# Trypanosoma brucei Tb927.8.7410 – calreticulin, putative

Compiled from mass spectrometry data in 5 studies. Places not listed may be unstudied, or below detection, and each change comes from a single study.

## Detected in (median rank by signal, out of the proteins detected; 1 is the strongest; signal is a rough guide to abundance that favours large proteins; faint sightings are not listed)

  cultured cells  #49 of 3600 (3 studies, 32 to 150)
  bloodstream form  #570 of 3900 (1 study)

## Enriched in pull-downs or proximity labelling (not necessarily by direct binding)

  TbVPS23 pull-down vs untagged control pull-down — anti-GFP pull-downs from cryomilled Trypanosoma brucei cells — quantified only in TbVPS23 bait (n=2)